== At1g68650 (GDT1-like protein 5), Arabidopsis thaliana ==

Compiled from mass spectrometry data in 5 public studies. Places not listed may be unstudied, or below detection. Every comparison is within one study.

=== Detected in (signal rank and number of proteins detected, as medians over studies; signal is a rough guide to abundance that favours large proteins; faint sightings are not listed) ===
• root: no. 1700 of 6600 (3 studies, 1200 to 2500)
• whole plant: no. 3800 of 8400 (2 studies, 1100 to 6500)

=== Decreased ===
• nitrogen starvation vs control with nitrogen, in atg5 knockout, in Arabidopsis thaliana plants: quantified only in atg5 control (n=4)
• nitrogen starvation vs control with nitrogen, in atg7 knockout, in Arabidopsis thaliana plants: 1.6× (n=4)
• nitrogen starvation vs control with nitrogen, in atg8 nine-gene mutant, in Arabidopsis thaliana plants: 1.9× (n=4)